Title: PICALM (Phosphatidylinositol binding clathrin assembly protein) in Sus scrofa [A0A286ZVR5]

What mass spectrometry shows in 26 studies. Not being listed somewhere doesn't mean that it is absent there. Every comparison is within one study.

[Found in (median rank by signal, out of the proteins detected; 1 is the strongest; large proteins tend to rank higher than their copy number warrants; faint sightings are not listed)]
* glomerulus | #200 of 1400 (1 study)
* kidney | #530 of 3300 (1 study)
* duodenum | #560 of 3500 (1 study)
* ileum | #560 of 3300 (1 study)
* jejunum | #630 of 3500 (1 study)
* jejunum | #470 of 1300 (1 study)
* jejunum (Sus scrofa domesticus with Porcine epidemic diarrhea virus) | #460 of 1300 (1 study)
* lung lower lobe | #790 of 3200 (1 study)
* stomach pylorus | #800 of 3000 (1 study)
* lung upper lobe | #790 of 2900 (1 study)
* cecum | #870 of 3500 (1 study)
* stomach fundus | #760 of 2400 (1 study)
* small intestine submucosa | #570 of 1300 (1 study)
* distal colon | #910 of 3200 (1 study)
* lung | #1100 of 4200 (2 studies, 1100 to 1200)
* airway leukocytes | #860 of 2400 (1 study)
* lung | #1200 of 4600 (1 study)
* heart | #910 of 2400 (1 study)
* proximal colon | #1100 of 3500 (1 study)
* cerebral cortex | #1300 of 4600 (1 study)
* pituitary gland | #1600 of 6400 (1 study)
* anterior pituitary cells | #1600 of 6400 (1 study)
* pancreatic ductal organoids | #1900 of 8300 (1 study)
* liver | #1300 of 3700 (2 studies, 1200 to 1400)
* vocal fold | #920 of 1600 (1 study)
* longissimus dorsi muscle | #1700 of 5100 (1 study)
* caudate nucleus | #1800 of 5100 (1 study)
* artery | #1200 of 2100 (1 study)
* heart left ventricle | #1700 of 3500 (1 study)
* endometrium | #2400 of 5100 (1 study)
* pancreas | #2800 of 6500 (2 studies, 2500 to 3000)

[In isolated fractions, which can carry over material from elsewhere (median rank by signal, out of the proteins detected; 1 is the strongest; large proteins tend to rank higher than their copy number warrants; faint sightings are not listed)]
* heart, extracellular matrix | #140 of 530 (1 study)
* stomach, decellularized extracellular matrix | #180 of 660 (1 study)

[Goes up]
* backfat of Ningxiang barrow pigs; 240 days vs 60 days of age: 1.3× (n=3)
* skeletal muscle (tibialis cranialis) of 3.5-month-old pigs; Duchenne muscular dystrophy model (DMD exon 52 deletion) vs wild type: 1.6× (n=3)

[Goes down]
* longissimus dorsi muscle of large-body Lijiang pigs; 6 months vs 0 months old, large-body Lijiang pigs: 2.1× (n=3)
* longissimus dorsi muscle of small-body Lijiang pigs; 6 months vs 0 months old, small-body Lijiang pigs: 1.9× (n=3)